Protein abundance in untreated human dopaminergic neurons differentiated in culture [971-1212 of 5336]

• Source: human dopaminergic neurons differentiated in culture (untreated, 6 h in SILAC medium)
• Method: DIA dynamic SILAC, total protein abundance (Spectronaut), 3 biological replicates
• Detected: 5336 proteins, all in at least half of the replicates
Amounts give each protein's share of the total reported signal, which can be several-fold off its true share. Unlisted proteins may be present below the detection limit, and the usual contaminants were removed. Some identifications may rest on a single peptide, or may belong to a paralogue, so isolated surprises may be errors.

• VPS4A – Vacuolar protein sorting-associated protein 4A	110 ppm
• PSMB3 – Proteasome subunit beta type-3	110 ppm
• LANCL1 – Glutathione S-transferase LANCL1	110 ppm
• POR – NADPH--cytochrome P450 reductase	110 ppm
• RPS15 – Small ribosomal subunit protein uS19	110 ppm
• HDHD2 – Haloacid dehalogenase-like hydrolase domain-containing protein 2	110 ppm
• RCC1 – Regulator of chromosome condensation	110 ppm
• CNP – 2',3'-cyclic-nucleotide 3'-phosphodiesterase	110 ppm
• AHCYL2 – Adenosylhomocysteinase 3	110 ppm
• ATP6V0A1 – V-type proton ATPase 116 kDa subunit a 1	110 ppm
• RAB1B – Ras-related protein Rab-1B	110 ppm
• KHDRBS2 – KH domain-containing, RNA-binding, signal transduction-associated protein 2	110 ppm
• STK33 – Serine/threonine-protein kinase 33	110 ppm
• ERO1A – ERO1-like protein alpha	110 ppm
• GSK3B – Glycogen synthase kinase-3 beta	110 ppm
• RPS4X – Small ribosomal subunit protein eS4, X isoform	110 ppm
• SRC – Proto-oncogene tyrosine-protein kinase Src	110 ppm
• RPS23 – Small ribosomal subunit protein uS12	110 ppm
• VPS26B – Vacuolar protein sorting-associated protein 26B	110 ppm
• CLEC16A – Protein CLEC16A	110 ppm, detected in 2 of 3
• FKBP15 – FK506-binding protein 15	110 ppm
• FNBP1L – Formin-binding protein 1-like	110 ppm
• THRAP3 – Thyroid hormone receptor-associated protein 3	110 ppm
• FHL1 – Four and a half LIM domains protein 1	110 ppm
• DLGAP4 – DLG associated protein 4	110 ppm
• COPS5 – COP9 signalosome complex subunit 5	110 ppm
• TOP2B – DNA topoisomerase 2-beta	110 ppm
• TRAP1 – Heat shock protein 75 kDa, mitochondrial	110 ppm
• SRRM2 – Serine/arginine repetitive matrix protein 2	110 ppm
• RPL9 – Large ribosomal subunit protein uL6	110 ppm
• LETM1 – Mitochondrial proton/calcium exchanger protein	110 ppm
• BLVRA – Biliverdin reductase A	110 ppm
• SMU1 – WD40 repeat-containing protein SMU1	110 ppm
• NEDD4L – E3 ubiquitin-protein ligase NEDD4-like	110 ppm
• OPA1 – Dynamin-like GTPase OPA1, mitochondrial	110 ppm
• RAB35 – Ras-related protein Rab-35	110 ppm
• PPT1 – Palmitoyl-protein thioesterase 1	110 ppm
• PRPS1 – Ribose-phosphate pyrophosphokinase 1	110 ppm
• JPT2 – Jupiter microtubule associated homolog 2	110 ppm
• NDUFB10 – NADH dehydrogenase [ubiquinone] 1 beta subcomplex subunit 10	110 ppm
• ACTN4 – Alpha-actinin-4	110 ppm
• EIF3E – Eukaryotic translation initiation factor 3 subunit E	110 ppm
• RPL18A – Large ribosomal subunit protein eL20	110 ppm
• PPM1A – Protein phosphatase 1A	110 ppm
• CHMP1B – Charged multivesicular body protein 1b	110 ppm
• SRSF10 – Serine/arginine-rich splicing factor 10	110 ppm
• GIT1 – ARF GTPase-activating protein GIT1	110 ppm
• LMAN2 – Vesicular integral-membrane protein VIP36	110 ppm
• XPNPEP1 – Xaa-Pro aminopeptidase 1	110 ppm
• PRAF2 – PRA1 family protein 2	110 ppm
• EIF2S3 – Eukaryotic translation initiation factor 2 subunit 3	110 ppm
• PPP3CB – Serine/threonine-protein phosphatase 2B catalytic subunit beta isoform	110 ppm
• PWP1 – Periodic tryptophan protein 1 homolog	110 ppm
• CRK – Adapter molecule crk	110 ppm
• LSM4 – U6 snRNA-associated Sm-like protein LSm4	110 ppm
• WDR77 – Methylosome protein WDR77	110 ppm
• NAPG – Gamma-soluble NSF attachment protein	110 ppm
• PQBP1 – Polyglutamine-binding protein 1	110 ppm
• EIF3A – Eukaryotic translation initiation factor 3 subunit A	110 ppm
• FMR1 – Fragile X messenger ribonucleoprotein 1	110 ppm
• ATP1B3 – Sodium/potassium-transporting ATPase subunit beta-3	100 ppm
• NDUFA10 – NADH dehydrogenase [ubiquinone] 1 alpha subcomplex subunit 10, mitochondrial	100 ppm
• CADPS – Calcium-dependent secretion activator 1	100 ppm
• ABI2 – Abl interactor 2	100 ppm
• UCHL3 – Ubiquitin carboxyl-terminal hydrolase isozyme L3	100 ppm
• CLASP2 – Cytoplasmic linker associated protein 2	100 ppm
• NIPSNAP2 – Protein NipSnap homolog 2	100 ppm
• SALL2 – Sal-like protein 2	100 ppm
• CSDE1 – Cold shock domain-containing protein E1	100 ppm
• EIF3F – Eukaryotic translation initiation factor 3 subunit F	100 ppm
• RBM12 – RNA-binding protein 12	100 ppm
• TSN – Translin	100 ppm
• YKT6 – Synaptobrevin homolog YKT6	100 ppm
• AP1B1 – AP-1 complex subunit beta-1	100 ppm
• EIF5 – Eukaryotic translation initiation factor 5	100 ppm
• HSPA13 – Heat shock 70 kDa protein 13	100 ppm
• ATP2B4 – Plasma membrane calcium-transporting ATPase 4	100 ppm
• HSPA12A – Heat shock 70 kDa protein 12A	100 ppm
• SNAP91 – Clathrin coat assembly protein AP180	100 ppm
• MCTS1 – Malignant T-cell-amplified sequence 1	100 ppm
• HADHA – Trifunctional enzyme subunit alpha, mitochondrial	100 ppm
• ETF1 – Eukaryotic peptide chain release factor subunit 1	100 ppm
• H2BK1 – Histone H2B type 2-K1	100 ppm
• GALC – Galactocerebrosidase	100 ppm
• PITHD1 – PITH domain-containing protein 1	100 ppm
• TTYH3 – Protein tweety homolog 3	100 ppm
• TMED7 – Transmembrane emp24 domain-containing protein 7	100 ppm
• AKR7A2 – Aflatoxin B1 aldehyde reductase member 2	100 ppm
• CAMK2D – Calcium/calmodulin-dependent protein kinase type II subunit delta	100 ppm
• GPM6B – Neuronal membrane glycoprotein M6-b	100 ppm
• NIT1 – Deaminated glutathione amidase	100 ppm
• KARS1 – Lysine--tRNA ligase	100 ppm
• GNL1 – Guanine nucleotide-binding protein-like 1	100 ppm
• EHD1 – EH domain-containing protein 1	100 ppm
• DTD1 – D-aminoacyl-tRNA deacylase 1	100 ppm
• TPD52L2 – Tumor protein D54	100 ppm
• PTPN1 – Tyrosine-protein phosphatase non-receptor type 1	100 ppm
• RPL36 – Large ribosomal subunit protein eL36	100 ppm
• CLIP2 – CAP-Gly domain-containing linker protein 2	100 ppm
• NPC2 – NPC intracellular cholesterol transporter 2	100 ppm
• CNRIP1 – CB1 cannabinoid receptor-interacting protein 1	100 ppm
• SLC25A11 – Mitochondrial 2-oxoglutarate/malate carrier protein	100 ppm
• NDUFA5 – NADH dehydrogenase [ubiquinone] 1 alpha subcomplex subunit 5	100 ppm
• RPL23 – Large ribosomal subunit protein uL14	100 ppm
• NCOA5 – Nuclear receptor coactivator 5	100 ppm
• ENOPH1 – Enolase-phosphatase E1	99 ppm
• FARSA – Phenylalanine--tRNA ligase alpha subunit	99 ppm
• COPA – Coatomer subunit alpha	99 ppm
• RPL17 – Large ribosomal subunit protein uL22	99 ppm
• SRPK2 – non-specific serine/threonine protein kinase	99 ppm
• VPS26A – Vacuolar protein sorting-associated protein 26A	99 ppm
• SF1 – Splicing factor 1	99 ppm
• TCEA1 – Transcription elongation factor A protein 1	99 ppm
• HSD17B4 – Peroxisomal multifunctional enzyme type 2	98 ppm
• HUWE1 – E3 ubiquitin-protein ligase HUWE1	98 ppm
• PRPF40A – Pre-mRNA-processing factor 40 homolog A	98 ppm
• PDCD6IP – Programmed cell death 6-interacting protein	98 ppm
• PEPD – Xaa-Pro dipeptidase	98 ppm
• CPNE1 – Copine-1	97 ppm
• IDH3A – Isocitrate dehydrogenase [NAD] subunit alpha, mitochondrial	97 ppm
• SF3A2 – Splicing factor 3A subunit 2	97 ppm
• NDUFB9 – NADH dehydrogenase [ubiquinone] 1 beta subcomplex subunit 9	97 ppm
• TOMM22 – Mitochondrial import receptor subunit TOM22 homolog	97 ppm
• RPL10A – Large ribosomal subunit protein uL1	97 ppm
• EPS15L1 – Epidermal growth factor receptor substrate 15-like 1	97 ppm
• ADRM1 – Proteasomal ubiquitin receptor ADRM1	96 ppm
• PDCD6 – Programmed cell death protein 6	96 ppm
• PPP5C – Serine/threonine-protein phosphatase 5	96 ppm
• PDCD5 – Programmed cell death protein 5	96 ppm
• GMPS – GMP synthase [glutamine-hydrolyzing]	96 ppm
• NDUFS8 – NADH dehydrogenase [ubiquinone] iron-sulfur protein 8, mitochondrial	96 ppm
• CLTB – Clathrin light chain B	96 ppm
• PPME1 – Protein phosphatase methylesterase 1	95 ppm
• RPL35A – Large ribosomal subunit protein eL33	95 ppm
• LTA4H – Leukotriene A-4 hydrolase	95 ppm
• TPR – Nucleoprotein TPR	95 ppm
• CNN3 – Calponin-3	95 ppm
• TMOD2 – Tropomodulin-2	94 ppm
• UBLCP1 – Ubiquitin-like domain-containing CTD phosphatase 1	94 ppm
• EDF1 – Endothelial differentiation-related factor 1	94 ppm
• TIPRL – TIP41-like protein	94 ppm
• MTCH2 – Mitochondrial carrier 2	94 ppm
• MARS1 – Methionine--tRNA ligase, cytoplasmic	94 ppm
• CORO1B – Coronin-1B	94 ppm
• ERLIN2 – Erlin-2	94 ppm
• CDV3 – Protein CDV3 homolog	93 ppm
• CHMP1A – Charged multivesicular body protein 1a	93 ppm
• SRSF5 – Serine/arginine-rich splicing factor 5	93 ppm
• SDHA – Succinate dehydrogenase [ubiquinone] flavoprotein subunit, mitochondrial	93 ppm
• KIF2A – Kinesin-like protein	93 ppm
• PNN – Pinin	93 ppm
• DNAJC8 – DnaJ homolog subfamily C member 8	92 ppm
• BAX – Apoptosis regulator BAX	92 ppm
• ANK2 – Ankyrin-2	92 ppm
• NUCB1 – Nucleobindin-1	92 ppm
• PSME2 – Proteasome activator complex subunit 2	92 ppm
• VAT1L – Synaptic vesicle membrane protein VAT-1 homolog-like	92 ppm
• RPN2 – Dolichyl-diphosphooligosaccharide--protein glycosyltransferase subunit 2	92 ppm
• MAT2B – Methionine adenosyltransferase 2 subunit beta	92 ppm
• PFAS – Phosphoribosylformylglycinamidine synthase	92 ppm
• ACYP1 – Acylphosphatase-1	91 ppm
• LRRC40 – Leucine-rich repeat-containing protein 40	91 ppm
• CENPV – Centromere protein V	91 ppm
• PAK5 – Serine/threonine-protein kinase PAK 5	91 ppm
• PTRHD1 – Putative peptidyl-tRNA hydrolase PTRHD1	91 ppm
• TMX1 – Thioredoxin-related transmembrane protein 1	91 ppm
• TWF2 – Twinfilin-2	91 ppm
• PAIP1 – Polyadenylate-binding protein-interacting protein 1	91 ppm
• MAT2A – S-adenosylmethionine synthase isoform type-2	91 ppm
• MAPK8 – Mitogen-activated protein kinase 8	91 ppm
• SST – Somatostatin	91 ppm
• EPRS1 – Bifunctional glutamate/proline--tRNA ligase	91 ppm
• BDH2 – Dehydrogenase/reductase SDR family member 6	91 ppm
• ALDH9A1 – 4-trimethylaminobutyraldehyde dehydrogenase	91 ppm
• CHCHD3 – Coiled-coil-helix-coiled-coil-helix domain containing 3	91 ppm
• CHMP4B – Charged multivesicular body protein 4b	91 ppm
• BAG6 – Large proline-rich protein BAG6	91 ppm
• WBP2 – WW domain-binding protein 2	91 ppm
• LARS1 – Leucine--tRNA ligase, cytoplasmic	90 ppm
• PMVK – Phosphomevalonate kinase	90 ppm
• NDUFA13 – NADH dehydrogenase [ubiquinone] 1 alpha subcomplex subunit 13	90 ppm
• PTBP1 – Polypyrimidine tract-binding protein 1	90 ppm
• MYDGF – Myeloid-derived growth factor	90 ppm
• EIF5B – Eukaryotic translation initiation factor 5B	90 ppm
• MAP2K6 – Dual specificity mitogen-activated protein kinase kinase 6	90 ppm
• ACOT13 – Acyl-coenzyme A thioesterase 13	89 ppm
• USP7 – Ubiquitin carboxyl-terminal hydrolase 7	89 ppm
• CASK – Peripheral plasma membrane protein CASK	89 ppm
• SNX1 – Sorting nexin-1	89 ppm
• SPAG9 – C-Jun-amino-terminal kinase-interacting protein 4	89 ppm
• TERF2IP – Telomeric repeat-binding factor 2-interacting protein 1	89 ppm
• TBCC – Tubulin-specific chaperone C	89 ppm
• ANXA6 – Annexin A6	89 ppm
• THY1 – Thy-1 membrane glycoprotein	88 ppm
• HNRNPUL1 – Heterogeneous nuclear ribonucleoprotein U-like protein 1	88 ppm
• SLIRP – SRA stem-loop-interacting RNA-binding protein, mitochondrial	88 ppm
• ATP6AP1 – V-type proton ATPase subunit S1	87 ppm
• EIF3I – Eukaryotic translation initiation factor 3 subunit I	87 ppm
• ABHD10 – Palmitoyl-protein thioesterase ABHD10, mitochondrial	87 ppm
• DHX16 – Pre-mRNA-splicing factor ATP-dependent RNA helicase DHX16	87 ppm
• FMC1 – Protein FMC1 homolog	87 ppm
• ALDH6A1 – Methylmalonate-semialdehyde/malonate-semialdehyde dehydrogenase [acylating], mitochondrial	87 ppm
• GTF2I – General transcription factor II-I	87 ppm
• LSS – Lanosterol synthase	87 ppm
• CTPS2 – CTP synthase 2	87 ppm
• CCDC124 – Coiled-coil domain-containing protein 124	87 ppm
• PAK3 – Serine/threonine-protein kinase PAK 3	86 ppm
• G6PD – Glucose-6-phosphate 1-dehydrogenase	86 ppm
• ATP6V1F – V-type proton ATPase subunit F	86 ppm
• NUMA1 – Nuclear mitotic apparatus protein 1	86 ppm
• ARFGAP2 – ADP-ribosylation factor GTPase-activating protein 2	86 ppm
• AIFM1 – Apoptosis-inducing factor 1, mitochondrial	86 ppm
• GPX4 – Phospholipid hydroperoxide glutathione peroxidase GPX4	86 ppm
• SMURF1 – E3 ubiquitin-protein ligase SMURF1	86 ppm
• CLIC4 – Chloride intracellular channel protein 4	85 ppm
• TPPP3 – Tubulin polymerization-promoting protein family member 3	85 ppm
• CISD1 – CDGSH iron-sulfur domain-containing protein 1	85 ppm
• CSK – Tyrosine-protein kinase CSK	85 ppm
• RAB5B – Ras-related protein Rab-5B	85 ppm
• BCAP31 – B-cell receptor-associated protein 31	85 ppm
• MESD – LRP chaperone MESD	85 ppm
• TXNDC5 – Thioredoxin domain-containing protein 5	84 ppm
• VARS1 – Valine--tRNA ligase	84 ppm
• NCKAP1 – Nck-associated protein 1	84 ppm
• TFAM – Transcription factor A, mitochondrial	84 ppm
• PTPN11 – Tyrosine-protein phosphatase non-receptor type 11	84 ppm
• MYO18A – Unconventional myosin-XVIIIa	84 ppm
• DAZAP1 – DAZ-associated protein 1	84 ppm
• EPHB1 – Ephrin type-B receptor 1	84 ppm
• CDK5 – Cyclin-dependent kinase 5	84 ppm
• ALYREF – Aly/REF export factor	84 ppm
• SUGP2 – SURP and G-patch domain-containing protein 2	83 ppm
• RHEB – GTP-binding protein Rheb	83 ppm
• CNTFR – Ciliary neurotrophic factor receptor subunit alpha	83 ppm
• AGK – Acylglycerol kinase, mitochondrial	83 ppm
• SNRPA – U1 small nuclear ribonucleoprotein A	83 ppm
• EDC4 – Enhancer of mRNA-decapping protein 4	83 ppm
• ACIN1 – Apoptotic chromatin condensation inducer 1	83 ppm
• RARS1 – Arginine--tRNA ligase, cytoplasmic	83 ppm
• ACTL6B – Actin-like protein 6B	83 ppm
• ADSS2 – Adenylosuccinate synthetase isozyme 2	83 ppm
• ALCAM – CD166 antigen	83 ppm